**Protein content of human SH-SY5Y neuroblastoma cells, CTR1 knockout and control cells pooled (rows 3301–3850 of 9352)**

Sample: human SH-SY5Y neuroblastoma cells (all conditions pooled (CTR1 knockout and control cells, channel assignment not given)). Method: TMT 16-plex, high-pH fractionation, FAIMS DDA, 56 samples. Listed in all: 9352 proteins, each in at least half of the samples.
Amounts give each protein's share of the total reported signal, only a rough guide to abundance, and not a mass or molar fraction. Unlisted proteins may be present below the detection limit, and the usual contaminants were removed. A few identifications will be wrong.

CASKIN2: 70 ppm; WDR35: 70 ppm; TK1: 70 ppm; SH3BP1: 70 ppm; ZNF451: 70 ppm; PNMA2: 70 ppm; PDXDC1: 70 ppm; KDSR: 70 ppm; DYNLRB1: 70 ppm; MTMR2: 70 ppm; MIEN1: 70 ppm; SPG7: 70 ppm; ACSS2: 70 ppm; PRMT3: 70 ppm; NUDT9: 70 ppm; B3GLCT: 70 ppm; ZNF618: 70 ppm; IPO11: 70 ppm; BCAS2: 70 ppm; POLR2L: 70 ppm; GLB1: 70 ppm; RDH14: 70 ppm; GABPA: 70 ppm; PSPH: 70 ppm; MPC2: 70 ppm; CYB5R1: 70 ppm; MSRB2: 69 ppm; SPG21: 69 ppm.
UPF3B: 69 ppm; SV2A: 69 ppm; GDAP2: 69 ppm; ZNHIT6: 69 ppm; ATG3: 69 ppm; PCBP3: 69 ppm; NDUFAF1: 69 ppm; URGCP: 69 ppm; SEPTIN5: 69 ppm; MRPL22: 69 ppm; WDR7: 69 ppm; CRYZL1: 69 ppm; MAPK8: 69 ppm; DHRS4: 69 ppm; EZH2: 69 ppm; BAZ2A: 69 ppm; GBP4: 69 ppm; CLPTM1: 69 ppm; FAM107B: 69 ppm; SPOUT1: 69 ppm; DHCR24: 69 ppm; ABR: 69 ppm; UBQLN2: 69 ppm; B3GAT3: 69 ppm; KDM3A: 69 ppm; PITPNC1: 69 ppm; NME7: 69 ppm; SCLY: 69 ppm.
MXRA7: 69 ppm; FAM76B: 68 ppm; QRSL1: 68 ppm; DCP1A: 68 ppm; ATAT1: 68 ppm; KIFAP3: 68 ppm; CFAP298: 68 ppm; VAMP7: 68 ppm; CLPP: 68 ppm; GFUS: 68 ppm; TAF2: 68 ppm; NIPSNAP3A: 68 ppm; RAF1: 68 ppm; RSBN1L: 68 ppm; RPUSD2: 68 ppm; SNX3: 68 ppm; BRD2: 68 ppm; UNC13B: 68 ppm; NDUFAB1: 68 ppm; SPATS2L: 68 ppm; PDLIM3: 68 ppm; SCCPDH: 68 ppm; LEMD3: 68 ppm; GEMIN8: 68 ppm; MIX23: 68 ppm; NDUFA8: 68 ppm; TTC4: 68 ppm; DYRK1A: 68 ppm.
TP53I3: 67 ppm; POLR2G: 67 ppm; STX18: 67 ppm; DNAJB6: 67 ppm; MAVS: 67 ppm; TBC1D10B: 67 ppm; HAND2: 67 ppm; UFSP2: 67 ppm; ARMC8: 67 ppm; SRP19: 67 ppm; HDHD2: 67 ppm; NSUN5: 67 ppm; INPP5F: 67 ppm; HERC5: 67 ppm; UBFD1: 67 ppm; INTS12: 67 ppm; BCAP29: 67 ppm; RRAGA: 67 ppm; CDKN2C: 67 ppm; KATNA1: 67 ppm; HSP90AB2P: 67 ppm; TRAPPC12: 67 ppm; PDXP: 67 ppm; SPATS2: 67 ppm; COMMD4: 67 ppm; CALCOCO2: 67 ppm; MKLN1: 67 ppm; SRCAP: 67 ppm.
IFT122: 67 ppm; HSD17B12: 67 ppm; SHPRH: 67 ppm; SCG2: 67 ppm; EPN2: 67 ppm; CHN1: 66 ppm; FAM3C: 66 ppm; PHF23: 66 ppm; TGS1: 66 ppm; GTF2E1: 66 ppm; BPNT2: 66 ppm; NLE1: 66 ppm; DR1: 66 ppm; ANKLE2: 66 ppm; RAB9A: 66 ppm; SEPTIN8: 66 ppm; URI1: 66 ppm; SEL1L: 66 ppm; VPS4A: 66 ppm; DHX33: 66 ppm; STRN3: 66 ppm; NUDT10: 66 ppm; SPART: 66 ppm; CNOT4: 66 ppm; POLD2: 66 ppm; CIT: 66 ppm; NEO1: 66 ppm; RABEP2: 66 ppm.
NFYC: 66 ppm; SLX9: 66 ppm; RIPK1: 66 ppm; SRC: 66 ppm; VEZF1: 66 ppm; HEATR3: 66 ppm; TAF6: 66 ppm; BNIP1: 66 ppm; PDK1: 66 ppm; CD59: 65 ppm; MOB4: 65 ppm; DNASE2: 65 ppm; NUDT12: 65 ppm; RPP38: 65 ppm; HAUS3: 65 ppm; PHPT1: 65 ppm; GAP43: 65 ppm; MRPL21: 65 ppm; HSPA2: 65 ppm; MTMR9: 65 ppm; MTG1: 65 ppm; LIG4: 65 ppm; MAPK14: 65 ppm; RPA3: 65 ppm; GMPPB: 65 ppm; MIPEP: 65 ppm; PTGR3: 65 ppm; TRAF2: 65 ppm.
ECD: 65 ppm; GNPNAT1: 65 ppm; ZNRD2: 65 ppm; CHST14: 65 ppm; ZNF24: 65 ppm; METTL16: 65 ppm; PIBF1: 64 ppm; MCU: 64 ppm; C11orf54: 64 ppm; TANC2: 64 ppm; DPY30: 64 ppm; ATG7: 64 ppm; MOSPD2: 64 ppm; POFUT2: 64 ppm; RAD18: 64 ppm; CLYBL: 64 ppm; EEF2K: 64 ppm; EPB41L5: 64 ppm; CENPV: 64 ppm; ASCC2: 64 ppm; FUCA2: 64 ppm; MRPL12: 64 ppm; ZFYVE16: 64 ppm; TTI1: 64 ppm; COQ5: 64 ppm; PPP3R1: 64 ppm; RBBP9: 64 ppm; STX17: 64 ppm.
RMC1: 64 ppm; BCS1L: 64 ppm; PTEN: 64 ppm; SQLE: 64 ppm; CAMK1D: 64 ppm; APOOL: 64 ppm; NOP9: 64 ppm; TCF25: 64 ppm; TRPS1: 64 ppm; WDFY3: 64 ppm; SYN2: 64 ppm; NBN: 64 ppm; BAX: 63 ppm; CNNM3: 63 ppm; RNASEH2C: 63 ppm; RBCK1: 63 ppm; C8orf82: 63 ppm; IMPDH1: 63 ppm; IMP3: 63 ppm; RIC8B: 63 ppm; CLPTM1L: 63 ppm; HMG20B: 63 ppm; GMPPA: 63 ppm; MRPL43: 63 ppm; MAEA: 63 ppm; FBXL18: 63 ppm; OSBPL9: 63 ppm; PRKACA: 63 ppm.
DCTPP1: 63 ppm; ATXN3: 63 ppm; WAC: 63 ppm; TAF5: 63 ppm; CWF19L2: 63 ppm; ISL1: 63 ppm; PAK1: 63 ppm; CLCN7: 63 ppm; P3H4: 63 ppm; STX5: 63 ppm; WFS1: 63 ppm; CHTOP: 63 ppm; ACADSB: 63 ppm; ACBD5: 63 ppm; INTS5: 63 ppm; SGO2: 63 ppm; TDRD7: 63 ppm; TIMM21: 63 ppm; ABCB6: 63 ppm; COQ9: 63 ppm; GNAO1: 63 ppm; ZFC3H1: 62 ppm; NCS1: 62 ppm; NUBP1: 62 ppm; ATP5MF: 62 ppm; DUSP12: 62 ppm; ISG20L2: 62 ppm; RMDN3: 62 ppm.
ZYG11B: 62 ppm; IPO13: 62 ppm; DNAJC16: 62 ppm; UBXN6: 62 ppm; FAM98A: 62 ppm; CMSS1: 62 ppm; EXOSC4: 62 ppm; OFD1: 62 ppm; RCC1L: 62 ppm; CYB5R4: 62 ppm; KLHDC4: 62 ppm; TMEM70: 62 ppm; GBP2: 62 ppm; HDAC4: 62 ppm; CSRP1: 62 ppm; TTC5: 62 ppm; RNF25: 62 ppm; PLXNA1: 62 ppm; NT5C3A: 62 ppm; ETFDH: 62 ppm; DLGAP4: 62 ppm; INTS11: 62 ppm; HIRA: 62 ppm; COQ8B: 61 ppm; TBC1D24: 61 ppm; PPP2CA: 61 ppm; RRP36: 61 ppm; GINS3: 61 ppm.
CHUK: 61 ppm; ANAPC4: 61 ppm; FSAF1: 61 ppm; COA3: 61 ppm; FADS1: 61 ppm; CEP41: 61 ppm; UQCC1: 61 ppm; FIBP: 61 ppm; MNAT1: 61 ppm; IMP4: 61 ppm; NHP2: 61 ppm; HPS3: 61 ppm; NEDD4L: 61 ppm; NDUFB7: 61 ppm; PRMT6: 61 ppm; ZFYVE1: 61 ppm; SNX17: 61 ppm; FAM120B: 61 ppm; LRRFIP2: 61 ppm; KIAA1143: 61 ppm; ANO10: 61 ppm; DTNA: 61 ppm; COG6: 61 ppm; TBC1D23: 61 ppm; STK11IP: 61 ppm; TOX4: 61 ppm; SOAT1: 61 ppm; ITGA6: 61 ppm.
TCEAL3: 61 ppm; ATOX1: 61 ppm; SEC61B: 61 ppm; NUDT3: 61 ppm; CDCA7L: 60 ppm; CPSF4: 60 ppm; XPC: 60 ppm; SENP3: 60 ppm; RRM2B: 60 ppm; PTPRF: 60 ppm; ARHGEF28: 60 ppm; INTS10: 60 ppm; CMPK1: 60 ppm; MKRN2: 60 ppm; KAT2A: 60 ppm; VPS28: 60 ppm; SLC25A19: 60 ppm; FYCO1: 60 ppm; FARS2: 60 ppm; IDH3G: 60 ppm; CAPN7: 60 ppm; ETV6: 60 ppm; MRPL41: 60 ppm; HGH1: 60 ppm; NOP53: 60 ppm; WDR4: 60 ppm; USE1: 60 ppm; RIOK2: 60 ppm.
CDK12: 60 ppm; RBSN: 60 ppm; CHMP2B: 60 ppm; DHX34: 60 ppm; HMGCL: 60 ppm; ZNF644: 60 ppm; EIF4A2: 60 ppm; ARFIP2: 60 ppm; SYNE1: 60 ppm; ALG5: 60 ppm; CDCA8: 60 ppm; SLC38A10: 60 ppm; TOR1B: 60 ppm; SNRPC: 60 ppm; TSEN34: 60 ppm; SYNJ2BP: 60 ppm; CHP1: 60 ppm; TOP3A: 60 ppm; LONP2: 60 ppm; COQ8A: 60 ppm; PNISR: 60 ppm; AGAP3: 60 ppm; KCTD10: 59 ppm; CLTB: 59 ppm; ADPGK: 59 ppm; TTF1: 59 ppm; GPX7: 59 ppm; NKIRAS2: 59 ppm.
NCK1: 59 ppm; NSMCE1: 59 ppm; GIPC1: 59 ppm; MIB1: 59 ppm; QTRT2: 59 ppm; PMS2: 59 ppm; COMMD2: 59 ppm; ZMAT2: 59 ppm; ENOPH1: 59 ppm; CACNA2D2: 59 ppm; NRBP1: 59 ppm; CCNT1: 59 ppm; LACTB2: 59 ppm; FHL3: 59 ppm; POLG: 59 ppm; ODF2: 59 ppm; MORF4L2: 59 ppm; ZMYND11: 59 ppm; TAF10: 59 ppm; ARB2A: 59 ppm; ANTXR1: 59 ppm; GNB1L: 59 ppm; HEBP2: 59 ppm; ELP4: 59 ppm; FNBP1: 59 ppm; LAMA5: 59 ppm; ERMP1: 59 ppm; HAUS4: 59 ppm.
TRAF6: 59 ppm; OSBPL11: 59 ppm; PPHLN1: 58 ppm; KPNA4: 58 ppm; SPRY4: 58 ppm; STK38: 58 ppm; CENPC: 58 ppm; TRIM26: 58 ppm; ERCC4: 58 ppm; STBD1: 58 ppm; BAG5: 58 ppm; RAP1GAP2: 58 ppm; PIK3R1: 58 ppm; DDX28: 58 ppm; LRRC57: 58 ppm; RRAGC: 58 ppm; RBM19: 58 ppm; CDC37L1: 58 ppm; YIPF3: 58 ppm; SNCA: 58 ppm; VTI1A: 58 ppm; PTP4A2: 58 ppm; MAIP1: 58 ppm; MRPS25: 58 ppm; MRPL50: 58 ppm; TBP: 58 ppm; NKTR: 58 ppm; BCOR: 58 ppm.
SLC35A4: 58 ppm; TAF4: 58 ppm; NUBP2: 58 ppm; ATP6AP2: 58 ppm; ZNF106: 58 ppm; INTS2: 58 ppm; NEURL4: 58 ppm; NUDT16L1: 58 ppm; CHMP4A: 58 ppm; STX12: 58 ppm; LZTS2: 58 ppm; PYM1: 58 ppm; DUSP23: 57 ppm; FKBP7: 57 ppm; PTPN9: 57 ppm; PPP6R1: 57 ppm; MRM3: 57 ppm; RXRB: 57 ppm; LRRC8C: 57 ppm; REXO2: 57 ppm; GDPD1: 57 ppm; EIF2D: 57 ppm; PAFAH1B2: 57 ppm; SLC4A7: 57 ppm; ZNF330: 57 ppm; AAMDC: 57 ppm; PEX1: 57 ppm; PNO1: 57 ppm.
PPP1R13L: 57 ppm; EIF2AK3: 57 ppm; GYG1: 57 ppm; PIGK: 57 ppm; CADM1: 57 ppm; PPOX: 57 ppm; COASY: 57 ppm; GNG5: 57 ppm; CENPH: 57 ppm; ARFGEF2: 57 ppm; TMEM87A: 57 ppm; AUP1: 57 ppm; HIF1AN: 57 ppm; CERS5: 57 ppm; PHF20L1: 57 ppm; CABIN1: 57 ppm; KSR1: 57 ppm; ARF5: 57 ppm; EXOSC3: 57 ppm; ARMC10: 56 ppm; RPIA: 56 ppm; LRRC41: 56 ppm; PALM: 56 ppm; ARPIN: 56 ppm; FUNDC2: 56 ppm; MAPRE3: 56 ppm; HIRIP3: 56 ppm; RING1: 56 ppm.
ACTR8: 56 ppm; HMGN2: 56 ppm; SASS6: 56 ppm; BBX: 56 ppm; RABGGTB: 56 ppm; RECQL5: 56 ppm; RFT1: 56 ppm; LRCH1: 56 ppm; PPP1R13B: 56 ppm; POM121: 56 ppm; WASF1: 56 ppm; GATB: 56 ppm; CKS1B: 56 ppm; SMARCB1: 56 ppm; POLA2: 56 ppm; WDR45B: 56 ppm; AFTPH: 56 ppm; ATP5MG: 56 ppm; NDUFB8: 56 ppm; BIRC2: 56 ppm; BUD13: 56 ppm; RNPS1: 56 ppm; BRD8: 56 ppm; TXN2: 56 ppm; RPLP1: 56 ppm; AVEN: 56 ppm; PATZ1: 56 ppm; TDP1: 56 ppm.
INPP5K: 56 ppm; LGMN: 56 ppm; MED13: 56 ppm; ARSB: 56 ppm; COMMD5: 56 ppm; MARK1: 56 ppm; ADA: 56 ppm; GINS4: 56 ppm; H3-3A: 56 ppm; CHD6: 55 ppm; GTF2H4: 55 ppm; SMNDC1: 55 ppm; NRDE2: 55 ppm; WDCP: 55 ppm; CYTH1: 55 ppm; OSGEP: 55 ppm; VPS13D: 55 ppm; XXYLT1: 55 ppm; VSNL1: 55 ppm; DDX51: 55 ppm; PREB: 55 ppm; MMTAG2: 55 ppm; GOSR1: 55 ppm; BCL2L13: 55 ppm; TMEM11: 55 ppm; KIAA1549: 55 ppm; PINX1: 55 ppm; CTIF: 55 ppm.
TTC21B: 55 ppm; ARMH3: 55 ppm; EHBP1L1: 55 ppm; HLCS: 55 ppm; SIPA1L1: 55 ppm; FAM120C: 55 ppm; POLR2D: 55 ppm; CDC34: 55 ppm; RANBP9: 55 ppm; NFIB: 55 ppm; PUM2: 55 ppm; DCLK2: 55 ppm; MED20: 55 ppm; ABL2: 55 ppm; RABGAP1L: 55 ppm; MRPS16: 55 ppm; MAPT: 55 ppm; WDR19: 55 ppm.